Title: CDC34 (UBC core domain-containing protein) in Gallus gallus

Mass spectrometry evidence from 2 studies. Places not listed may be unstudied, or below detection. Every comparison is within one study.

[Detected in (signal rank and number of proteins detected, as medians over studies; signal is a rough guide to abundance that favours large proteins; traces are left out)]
- chondrogenic micromass culture [rank 2700 of 5900 (1 study)]

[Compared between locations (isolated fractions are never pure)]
- migrasomes (collagen) vs cell body [Gallus gallus embryo cells]: 2.1x lower (n=3)
- migrasomes (trypsin) vs cell body [Gallus gallus embryo cells]: 2.5x lower (n=2)